**Protein phosphatase Slingshot homolog 1 (SSH1), Homo sapiens**

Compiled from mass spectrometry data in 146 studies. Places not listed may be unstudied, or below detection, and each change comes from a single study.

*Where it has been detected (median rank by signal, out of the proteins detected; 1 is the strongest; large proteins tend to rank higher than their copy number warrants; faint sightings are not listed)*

- MD55A3 cells: no. 1300 of 7700 (1 study)
- blastocyst: no. 1300 of 5800 (1 study)
- urothelial cells (Homo sapiens with BK polyomavirus): no. 2000 of 7500 (1 study)
- urothelial cells: no. 2000 of 7500 (1 study)
- OVCAR-8 cells: no. 1800 of 6000 (1 study)
- hESC-derived organoids: no. 2100 of 7200 (1 study)
- cancer-associated fibroblasts: no. 2100 of 6700 (2 studies, 980 to 3200)
- liver endothelial cells: no. 2400 of 8400 (1 study)
- DKFZ-BT40 cells: no. 2000 of 5600 (1 study)
- heart left ventricle: no. 1400 of 2500 (1 study)
- lung endothelial cells: no. 2800 of 8500 (1 study)
- cardiac endothelial cells: no. 2800 of 8400 (1 study)
- HUVEC-CS cells: no. 2400 of 5900 (1 study)
- NCI-H292 cells: no. 2400 of 6000 (1 study)
- kidney endothelial cells: no. 3000 of 8500 (1 study)
- U-87 MG cells: no. 1600 of 2500 (1 study)
- mature monocyte-derived dendritic cells: no. 2100 of 3800 (1 study)
- fibroblasts: no. 2900 of 7300 (1 study)
- ARPE-19 cells: no. 3100 of 8300 (1 study)
- monocyte-derived mature dendritic cells: no. 2100 of 3900 (1 study)
- fibroblasts (Homo sapiens with Murine respirovirus): no. 3000 of 7300 (1 study)
- mature monocyte-derived dendritic cells (Homo sapiens with human herpesvirus 1): no. 2100 of 3800 (1 study)
- MRC-5 cells: no. 2700 of 5900 (1 study)
- MRC-5 cells (Homo sapiens with Simian adenovirus Y25 with Severe acute respiratory syndrome coronavirus 2): no. 2700 of 5900 (1 study)
- blood outgrowth endothelial cells: no. 3300 of 8300 (1 study)
- aortic smooth muscle cells: no. 2600 of 5300 (1 study)
- HFFF-TERT fibroblasts: no. 3000 of 6900 (2 studies, 2900 to 3200)
- THP-1 macrophages: no. 2300 of 4000 (2 studies, 610 to 4000)
- HFFF-TERT fibroblasts (Homo sapiens with Vaccinia virus): no. 3100 of 6900 (2 studies, 3000 to 3200)
- SK-MEL-28 cells: no. 3900 of 11000 (1 study)
- TIG-3 cells: no. 3100 of 6700 (1 study)
- renal proximal tubular epithelial cells: no. 3300 of 7500 (1 study)
- iPSC-derived neurons: no. 3300 of 7500 (2 studies, 1300 to 5300)
- hTERT RPE-1 cells: no. 3300 of 7100 (3 studies, 2600 to 4400)
- renal proximal tubular epithelial cells (Homo sapiens with BK polyomavirus): no. 3400 of 7500 (1 study)
- monocyte-derived mature dendritic cells (Homo sapiens with Human alphaherpesvirus 2): no. 2500 of 3900 (1 study)
- mature monocyte-derived dendritic cells (Homo sapiens with human herpesvirus 2): no. 2400 of 3800 (1 study)
- DKFZ-BT66 cells: no. 3000 of 5700 (1 study)
- A375 cells: no. 3200 of 6200 (7 studies, 1100 to 4400)
- HUVEC: no. 3700 of 8500 (1 study)
- mesenchymal stem cells: no. 3400 of 6900 (2 studies, 2700 to 4100)
- kidney tubular epithelial cells: no. 3900 of 9200 (1 study)
- aortic endothelial cells: no. 3800 of 8600 (1 study)
- iPSC-derived microglia: no. 3500 of 6700 (2 studies, 2300 to 4800)
- brain endothelial cells: no. 4000 of 8500 (1 study)
- monocyte-derived mature dendritic cells (Homo sapiens with Human alphaherpesvirus 1): no. 2700 of 3900 (1 study)
- bronchial epithelial cells (Homo sapiens with Severe acute respiratory syndrome coronavirus 2): no. 3200 of 5400 (1 study)
- KBM-7 cells: no. 3800 of 7500 (1 study)
- mesangial cells: no. 3700 of 6800 (1 study)
- hepatic stellate cells: no. 3600 of 6400 (1 study)
- dermal fibroblasts: no. 3700 of 7100 (2 studies, 3100 to 4400)
- HCT116 cells: no. 4100 of 8300 (7 studies, 3700 to 5900)
- bronchial epithelial cells: no. 3300 of 5500 (1 study)
- CD8+ CAR-T cells: no. 3600 of 6400 (1 study)
- Hs 578T cells: no. 3400 of 5500 (1 study)
- D283 Med cells: no. 4500 of 9600 (1 study)
- bronchial epithelial cells (Homo sapiens with Severe acute respiratory syndrome-related coronavirus): no. 3400 of 5400 (1 study)
- iPSC-derived astrocytes: no. 3900 of 6900 (2 studies, 3200 to 4600)
- valve interstitial cells: no. 4100 of 7600 (1 study)
- HFFF-TERT fibroblasts (Homo sapiens with human cytomegalovirus): no. 3600 of 5800 (1 study)
- THP-1 macrophages (Homo sapiens with Vaccinia virus): no. 4100 of 7200 (1 study)
- embryoid bodies: no. 4600 of 8900 (1 study)
- cerebral organoids: no. 4100 of 6900 (2 studies, 2800 to 5300)
- PANC-1 cells: no. 4500 of 8600 (1 study)
- RCC4 cells: no. 3900 of 6300 (1 study)
- lentoid bodies: no. 4700 of 8700 (1 study)
- endothelial colony forming cells: no. 4600 of 8300 (1 study)
- HCCLM3 cells: no. 3900 of 5800 (1 study)
- MelJuSo cells: no. 4100 of 6700 (1 study)
- A549 cells (Homo sapiens with Influenza A virus): no. 4800 of 8800 (2 studies, 4200 to 5500)
- WM239A cells: no. 4400 of 7200 (1 study)
- K029A cells: no. 4300 of 6600 (1 study)
- BJ-5ta cells: no. 4200 of 6400 (1 study)
- HFFF-TERT fibroblasts (Homo sapiens with Human betaherpesvirus 5): no. 4600 of 7800 (1 study)
- white matter: no. 4400 of 6900 (1 study)
- HFFF2 cells: no. 4400 of 6700 (1 study)
- GSC456 glioblastoma stem cells: no. 4500 of 7000 (1 study)
- iPSC-derived endothelial cells: no. 4500 of 6700 (1 study)
- induced neurons: no. 4900 of 8100 (2 studies, 3500 to 6300)
- A549 cells: no. 4800 of 7700 (4 studies, 4500 to 5700)
- iPSC-derived cardiomyocytes: no. 4400 of 6500 (1 study)
- U2OS cells: no. 4500 of 6700 (1 study)
- iPSC-derived retinal pigment epithelium: no. 4800 of 7600 (1 study)
- iPSC-derived macrophages: no. 4700 of 7200 (2 studies, 3400 to 6100)
- SUM159PT cells: no. 4500 of 6400 (1 study)
- osteoblasts: no. 4700 of 7100 (1 study)
- bone marrow mesenchymal stem cells: no. 4700 of 7100 (1 study)
- MDA-MB-231 cells: no. 5500 of 9300 (5 studies, 3400 to 6200)
- NCI-H1568 cells: no. 4900 of 7200 (1 study)
- PSN1 cells: no. 5600 of 8900 (1 study)
- Huh7 cells: no. 6300 of 11000 (1 study)
- SH-SY5Y cells: no. 5800 of 8900 (2 studies, 5200 to 6300)
- foreskin fibroblasts: no. 5800 of 9000 (1 study)
- T-REx-293 cells: no. 5900 of 8900 (1 study)
- MDA-MB-468 cells: no. 6600 of 11000 (1 study)
- prefrontal cortex: no. 6000 of 8500 (1 study)
- embryonic stem cells: no. 6200 of 9000 (1 study)
- LS180 cells: no. 6800 of 11000 (1 study)
- 1321N1 cells: no. 7000 of 11000 (1 study)

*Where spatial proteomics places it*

- cytosol: NCI-H2009 cells, A549 cells

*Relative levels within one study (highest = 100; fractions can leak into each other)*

- pleura cancer cell lines 100, skin cancer cell lines 85, thyroid cancer cells 78, autonomic ganglia cancer cell lines 69, down to haematopoietic and lymphoid cancer cell lines 27
- CAL-51 cells 100, HCC1143 cells 89, HCC38 cells 86, MDA-MB-157 cells 81, down to T47D cells 56
- MDA-MB-231 cells 100, BT-549 cells 74, SUM185PE cells 59, MDA-MB-453 cells 41, down to HCC1599 cells 36
- foreskin fibroblasts 100, embryoid bodies 77, embryonic stem cells 47
- A375 cells 100, G-361 cells 92, SH-4 cells 72, RPMI-7951 cells 67, down to SK-MEL-3 cells 38
- COG-LL-355h cells 100, CCRF-SB cells 90, COG-LL-356h cells 87, COG-LL-394h cells 70, down to Kasumi-2 cells 14
- RPE1 cells 100, HCT116 cells 60, U2OS cells 43, HEK293T cells 18

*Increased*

- 6 Gy irradiation (48 h) vs untreated, in PBRM1 knockout cells [human 1BR3-hTERT immortalized fibroblasts]: 1.7-fold (n=2)
- CR-1-31-B (10 nM, 36 h) vs DMSO [human A375 melanoma cells]: 1.8-fold (n=4)
- CR-1-31-B (10 nM, 36 h) vs DMSO [BRAF-inhibitor-resistant human A375R melanoma cells selected with PLX4032]: 1.5-fold (n=4)
- TGS1 knockdown vs control shRNA [human acute myeloid leukaemia cells]: quantified only in TGS1 knockdown (n=3)
- ischemia vs 20% oxygen [cultured human bone marrow mesenchymal stem cells]: 5.3-fold (n=3)
- embryoid bodies vs iPSCs [embryoid bodies differentiated from human hi12 iPSCs vs human hi12 induced pluripotent stem cells]: 1.6-fold (n=3)
- embryoid body differentiation vs undifferentiated stem cells [embryoid bodies differentiated from human HS980 embryonic stem cells vs human HS980 embryonic stem cells]: 1.6-fold (n=3)
- YRDC knockdown vs control knockdown, both in high threonine medium [human GSC456 glioblastoma stem cells]: 1.4-fold (n=4)
- PHD2 and GSTP1 double knockout vs control [human HT29 colorectal cancer cells]: 1.7-fold (n=3)
- ionizing radiation-induced senescence vs proliferating cells [human hTERT RPE-1 retinal pigment epithelial cells]: 1.6-fold (n=4)
- day 2 vs day 0 of neuronal differentiation [H9 human embryonic stem cells differentiating into induced neurons by NGN2 induction]: 1.7-fold (n=2)
- day 4 vs day 0 of neuronal differentiation [H9 human embryonic stem cells differentiating into induced neurons by NGN2 induction]: 2.4-fold (n=2)
- day 6 vs day 0 of neuronal differentiation [H9 human embryonic stem cells differentiating into induced neurons by NGN2 induction]: 2.9-fold (n=2)
- day 8 vs day 0 of neuronal differentiation [H9 human embryonic stem cells differentiating into induced neurons by NGN2 induction]: 3.5-fold (n=2); this study has 2 more such comparisons
- pro-fibrotic conditions (no bFGF, higher seeding density) vs control (bFGF) [decellularized extracellular matrix deposited by iPSC-derived cardiac fibroblasts]: 3-fold (n=3)
- day 60 vs day 5 of maturation, wild type [human iPSC-derived cardiomyocytes]: 2.4-fold (n=3)
- day 60 vs day 5 of maturation, cTnC D65A mutant [human iPSC-derived cardiomyocytes]: 4.8-fold (n=3)
- day 17 of differentiation vs day 0 [human induced pluripotent stem cells differentiated into keratinocytes in culture]: 1.5-fold (n=5)
- day 10 of neuronal differentiation vs undifferentiated iPSCs [human KOLF2.1J iPSCs differentiated into neurons in culture]: 1.8-fold (n=5)
- day 14 of neuronal differentiation vs undifferentiated iPSCs [human KOLF2.1J iPSCs differentiated into neurons in culture]: 2.2-fold (n=5)
- day 21 of neuronal differentiation vs undifferentiated iPSCs [human KOLF2.1J iPSCs differentiated into neurons in culture]: 2.1-fold (n=5)
- day 28 of neuronal differentiation vs undifferentiated iPSCs [human KOLF2.1J iPSCs differentiated into neurons in culture]: 2.2-fold (n=5)
- pitavastatin (24 h) vs DMSO, in LacZ-expressing cells [chronically BRAF-inhibitor adapted human K029A melanoma cells]: 1.4-fold (n=3)
- long-term estrogen-deprived (LTED) cells in their own estrogen-free medium vs parental cells in normal medium [human MCF7 breast cancer cells]: 1.6-fold (n=3)
- palbociclib (7 days) vs DMSO, in serum-containing medium [human MDA-MB-231 breast cancer cells]: 1.8-fold (n=2)
- palbociclib (7 days) vs DMSO, serum-free medium for the last 24 h [human MDA-MB-231 breast cancer cells]: 1.7-fold (n=3)
- doxycycline-induced CDS2 knockout vs DMSO vehicle [human OMM2.5 uveal melanoma cells expressing Cas9 with a doxycycline-inducible CDS2 sgRNA]: 1.3-fold (n=3)
- 48 h after enzymatic dissociation vs undissociated monolayer [human induced pluripotent stem cell-derived retinal pigment epithelium monolayers]: 1.3-fold (n=3)
- CTCF degradation by IAA (48 h) vs untreated [human SEM B-cell acute lymphoblastic leukemia cells carrying an auxin-inducible degron on CTCF]: 1.4-fold (n=3)
- differentiation for 10 days vs undifferentiated, wild type [human SH-SY5Y neuroblastoma cells]: 2-fold (n=3)
- temozolomide for 6 days vs untreated [human U251 glioblastoma cells under continuous temozolomide treatment]: 1.9-fold (n=5)
- H2O2 (20 min) vs untreated [chromatin fraction of human U2OS cells]: 2-fold (n=4)
- TBXT-inhibiting DARPin D4 vs control DARPin E3_5, both with non-targeting sgRNA [human UM-Chor1 chordoma cells expressing Cas9]: 1.8-fold (n=3)
- TBXT-inhibiting DARPin D4 vs control DARPin E3_5, both with IGFBP3 knockout [human UM-Chor1 chordoma cells expressing Cas9]: 1.6-fold (n=3)

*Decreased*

- BRAF-inhibitor-resistant A375R vs parental A375, both DMSO-treated [BRAF-inhibitor-resistant human A375R melanoma cells selected with PLX4032 vs human A375 melanoma cells]: 1.6-fold (n=4)
- EBV infection (2 days) vs uninfected [primary B cells isolated from human peripheral blood and cultured]: 1.6-fold (n=3)
- EBV infection (4 days) vs uninfected [primary B cells isolated from human peripheral blood and cultured]: 1.6-fold (n=3)
- MG132 vs DMSO in complete medium [human HEK293T cells]: 1.7-fold (n=4)
- MG132 vs DMSO in cysteine-free medium [human HEK293T cells]: 2.2-fold (n=4)
- iPSC 201B7 vs parental dermal fibroblasts [human induced pluripotent stem cells 201B7 vs human dermal fibroblasts HDF1388 in culture]: quantified only in Fibroblasts (n=3)
- pitavastatin plus GGPP vs pitavastatin alone, in BRAF-inhibitor resistant cells [human K029A melanoma cells]: 1.4-fold (n=3)
- long-term estrogen-deprived (LTED) vs parental, both serum-starved and unstimulated [human MCF7 breast cancer cells]: 1.8-fold (n=3)
- TR-57 (150 nM, 48 h) vs DMSO vehicle [human MDA-MB-231 triple-negative breast cancer cells]: 1.5-fold (n=11)
- WEHI-092 (10 µM, 24 h) vs DMSO [human MDA-MB-231 breast cancer cells]: 1.6-fold (n=4)
- RMC-7977 (168 h) vs DMSO [human PANC-1 pancreatic cancer cells]: 1.8-fold (n=3)

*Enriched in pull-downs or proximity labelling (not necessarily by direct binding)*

- PLK1-3HA pull-down vs control pull-down [anti-HA pull-downs from human cultured cells arrested in mitosis with nocodazole and treated with BI-2536]: quantified only in PLK1-3HA (n=6)
- anti-AAK1 IP from wild-type vs AAK1 knockout cells [anti-AAK1 immunoprecipitates from human hTERT RPE1 cells]: 21-fold (n=4)
- IFNAR2-TurboID vs Lyn11-GFP-TurboID, no IFN-α2 [streptavidin pull-downs of biotinylated proteins from human MRC-5/hTERT lung fibroblasts expressing TurboID fusions]: quantified only in IFNAR2 0 min (n=3)
- IFNAR2-TurboID vs Lyn11-GFP-TurboID, both with IFN-α2 for 20 min [streptavidin pull-downs of biotinylated proteins from human MRC-5/hTERT lung fibroblasts expressing TurboID fusions]: quantified only in IFNAR2 20 min (n=3)
- IFNAR2-TurboID vs Lyn11-GFP-TurboID, both with IFN-α2 for 60 min [streptavidin pull-downs of biotinylated proteins from human MRC-5/hTERT lung fibroblasts expressing TurboID fusions]: quantified only in IFNAR2 60 min (n=3)

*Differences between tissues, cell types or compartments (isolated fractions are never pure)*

- cancer-associated fibroblasts vs cancer cell lines [Homo sapiens]: 6-fold higher (n=3)
- foreskin fibroblasts vs HS980 embryonic stem cells [Homo sapiens]: 2.1-fold higher (n=3)
- nuclear vs cytoplasmic fraction, mock-infected [Homo sapiens foreskin fibroblasts]: 1.7-fold higher (n=3)
- hepatic stellate cells vs hepatocytes [Homo sapiens]: quantified only in Stellate cells (n=3)

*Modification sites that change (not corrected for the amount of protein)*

- S1042 phosphorylation (Q8WYL5): 10% serum (10 min) vs untreated [human cardiac myocytes (HCM) in culture]: 6.1-fold higher (n=4)
- S261 phosphorylation (Q8WYL5): 10% serum (10 min) vs untreated [human HaCaT cells]: 5.6-fold higher (n=4)
- S441 phosphorylation (Q8WYL5): USP7 inhibitor (2 h) vs untreated [human retinal pigment epithelial cells]: 1.6-fold higher (n=3)
- S441 phosphorylation (Q8WYL5): USP7 inhibitor (4 h) vs untreated [human retinal pigment epithelial cells]: 2.4-fold higher (n=2)
- S441 phosphorylation (Q8WYL5): okadaic acid vs untreated [human retinal pigment epithelial cells]: 1.9-fold higher (n=3)
- S515 phosphorylation (Q8WYL5): 10% serum (10 min) vs untreated [human cardiac myocytes (HCM) in culture]: 28-fold higher (n=4)
- S515 and/or S521 phosphorylation (Q8WYL5): monkeypox virus infection (24 h) vs mock [human foreskin fibroblast HFF-1 cells]: 2.5-fold higher (n=5)
- S57 phosphorylation (Q8WYL5): DYRK1B-SFB overexpression (doxycycline, 36 h) vs DYRK1B control line [human RPE1 epithelial cells]: 1.4-fold higher (n=2)
- S576 phosphorylation (Q8WYL5): hypoxia and glucose deprivation vs normoxia and glucose-replete [human 5637 bladder cancer cells]: 2.1-fold lower (n=3)
- S576 phosphorylation (Q8WYL5): copanlisib (24 h) vs vehicle control (24 h) [human pancreatic ductal adenocarcinoma cells]: 1.9-fold lower (n=3)
- S576 phosphorylation (Q8WYL5): hypoxia and glucose deprivation vs normoxia and glucose-replete [human T24 bladder cancer cells]: 2.4-fold lower (n=3)
- S581 phosphorylation (Q8WYL5): CRP-XL (10 µg/ml, 5 min) vs resting [washed blood platelets from healthy adult volunteers]: 2-fold higher (n=5)
- S583 phosphorylation (Q8WYL5): CRP-XL (10 µg/ml, 5 min) vs resting [washed blood platelets from healthy adult volunteers]: 3.7-fold higher (n=5)
- S812 phosphorylation (Q8WYL5): 10% serum (10 min) vs untreated [human ML-1 cells]: 4.3-fold higher (n=4)
- S834 phosphorylation (Q8WYL5): 10% serum (10 min) vs untreated [human cardiac myocytes (HCM) in culture]: 2.5-fold higher (n=4)
- S834 phosphorylation (Q8WYL5): 10% serum (10 min) vs untreated [human ML-1 cells]: 8.7-fold higher (n=4)
- S834 phosphorylation (Q8WYL5): okadaic acid vs untreated [human retinal pigment epithelial cells]: 1.7-fold higher (n=3)
- S889 phosphorylation (Q8WYL5): Salmonella infection (30 min) vs uninfected [human HCT116 cells]: 1.7-fold higher (n=3)
- S889 phosphorylation (Q8WYL5): Salmonella infection for 2 h vs 30 min [human HCT116 cells]: 1.6-fold lower (n=3)
- S894 phosphorylation (Q8WYL5): 10% serum (10 min) vs untreated [human HaCaT cells]: 8.1-fold higher (n=4)
- S897 phosphorylation (Q8WYL5): 30 min anti-IgM stimulation vs unstimulated, both with DMSO solvent [human BL-2 Burkitt lymphoma cells]: 1.4-fold higher (n=2)
- S897 phosphorylation (Q8WYL5): 10% serum (10 min) vs untreated [human BT-474 cells]: 3.9-fold higher (n=4)
- S897 phosphorylation (Q8WYL5): 10% serum (10 min) vs untreated [human DLD-1 cells]: 3.4-fold higher (n=4)
- S897 phosphorylation (Q8WYL5): MRTX1257 (24 h) vs DMSO [human NCI-H358 lung cancer cells]: 2.5-fold lower (n=4)
- S897 phosphorylation (Q8WYL5): MRTX1257 (72 h) vs DMSO [human NCI-H358 lung cancer cells]: 1.8-fold lower (n=4)
- S897 phosphorylation (Q8WYL5): 10% serum (10 min) vs untreated [human HaCaT cells]: 4.2-fold higher (n=4)
- S897 phosphorylation (Q8WYL5): 10% serum (10 min) vs untreated [human ML-1 cells]: 2-fold higher (n=4)
- S897 phosphorylation (Q8WYL5): brigatinib (2.5 µM, 24 h) vs untreated [human OVCAR-8 ovarian cancer cells]: 1.6-fold lower (n=3)
- S897 phosphorylation (Q8WYL5): DYRK1B-SFB overexpression (doxycycline, 36 h) vs DYRK1B control line [human RPE1 epithelial cells]: 1.4-fold higher (n=2)
- S897 phosphorylation (Q8WYL5): differentiated adipocytes (solvent) vs preadipocytes [differentiated human SGBS adipocytes at day 12 vs human SGBS preadipocytes]: 15-fold lower (n=4)
- S897 phosphorylation (Q8WYL5): SCF (8 min) vs untreated [human skin-derived mast cells cultured from skin]: quantified only in SCF 8 min (n=3)
- S897 phosphorylation (Q8WYL5): SCF (30 min) vs untreated [human skin-derived mast cells cultured from skin]: quantified only in SCF 30 min (n=3)
- S897 phosphorylation (Q8WYL5): SCF (8 min) vs untreated [human skin-derived mast cells cultured from foreskin tissue]: quantified only in SCF 8 min (n=3)
- S897 phosphorylation (Q8WYL5): SCF (30 min) vs untreated [human skin-derived mast cells cultured from foreskin tissue]: quantified only in SCF 30 min (n=3)
- S897 phosphorylation (Q8WYL5): LB-100 (4 µM, 12 h) vs untreated [human SW-480 colorectal adenocarcinoma cells]: 1.5-fold higher (n=4)
- S897 phosphorylation (Q8WYL5): MRTX1257 (24 h) vs DMSO [human SW837 colorectal cancer cells]: 1.6-fold lower (n=4)
- S897 phosphorylation (Q8WYL5): trametinib (1 µM, 2 h) vs DMSO [human WM239a melanoma cells stably expressing BRAF V600E]: 4.9-fold lower (n=4)
- S897 phosphorylation (Q8WYL5): 100 nM trametinib (2 h) vs DMSO [human WM239a melanoma cells stably transfected with empty vector]: 4-fold lower (n=4)
- S9 phosphorylation (Q8WYL5): 10% serum (10 min) vs untreated [human BT-474 cells]: 1.7-fold lower (n=4)
- S937 phosphorylation (Q8WYL5): cisplatin for 24 h vs untreated, V5-CT45 cells [human OVCAR5 ovarian cancer cells]: 2-fold lower (n=4)
- S937 phosphorylation (Q8WYL5): okadaic acid vs untreated [human retinal pigment epithelial cells]: 1.7-fold lower (n=3)
- S937 phosphorylation (Q8WYL5): 2 µM rosiglitazone vs solvent control [differentiated human SGBS adipocytes at day 12]: 2-fold higher (n=4)
- S937 phosphorylation (Q8WYL5): LB-100 (4 µM, 12 h) vs untreated [human SW-480 colorectal adenocarcinoma cells]: 1.6-fold lower (n=4)
- S938 phosphorylation (Q8WYL5): MRTX1257 (72 h) vs DMSO [human SW837 colorectal cancer cells]: 1.3-fold lower (n=4)
- S940 phosphorylation (Q8WYL5): CT45 siRNA vs control siRNA, carboplatin [human 59M ovarian cancer cells]: 1.8-fold higher (n=4)
- S940 phosphorylation (Q8WYL5): cisplatin for 24 h vs untreated, V5 control cells [human OVCAR5 ovarian cancer cells]: 2.3-fold higher (n=4)
- S940 phosphorylation (Q8WYL5): cisplatin for 24 h vs untreated, V5-CT45 cells [human OVCAR5 ovarian cancer cells]: 1.8-fold higher (n=4)
- S940 phosphorylation (Q8WYL5): differentiated adipocytes (solvent) vs preadipocytes [differentiated human SGBS adipocytes at day 12 vs human SGBS preadipocytes]: 2-fold lower (n=4)
- S971 phosphorylation (Q8WYL5): 30 min anti-IgM stimulation vs unstimulated, both with DMSO solvent [human BL-2 Burkitt lymphoma cells]: 2-fold lower (n=2)
- S971 phosphorylation (Q8WYL5): 10% serum (10 min) vs untreated [human ML-1 cells]: 2.9-fold higher (n=4)
- S971 phosphorylation (Q8WYL5): vvDD-IL2 vaccinia virus infection vs mock [human PANC-1 pancreatic carcinoma cells]: 1.4-fold lower (n=4)
- S971 phosphorylation (Q8WYL5): copanlisib (24 h) vs vehicle control (24 h) [human pancreatic ductal adenocarcinoma cells]: 1.8-fold lower (n=3)
- S971 phosphorylation (Q8WYL5): LB-100 (4 µM, 12 h) vs untreated [human SW-480 colorectal adenocarcinoma cells]: 2.5-fold higher (n=4)
- S978 phosphorylation (Q8WYL5): 4 days vs 0 min of differentiation [human pluripotent stem cells differentiating into cerebral organoids]: 1.4-fold higher (n=4)
- S978 phosphorylation (Q8WYL5): 8 days vs 0 min of differentiation [human pluripotent stem cells differentiating into cerebral organoids]: 1.4-fold higher (n=4)